== Clostridioides difficile adk – Adenylate kinase ==

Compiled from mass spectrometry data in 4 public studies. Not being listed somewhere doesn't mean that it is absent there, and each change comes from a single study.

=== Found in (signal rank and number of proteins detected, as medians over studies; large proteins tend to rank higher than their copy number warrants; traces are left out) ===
  cultured cells (Clostridioides difficile with Agathobacter rectalis)	rank 150 of 1700 (1 study)
  cultured cells	rank 150 of 1600 (3 studies, 93 to 240)
  spores	rank 570 of 1100 (1 study)

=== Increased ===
  co-culture with Agathobacter rectalis vs mono-culture [Clostridioides difficile 630 grown anaerobically in mGAM medium]: 1.9x (n=4)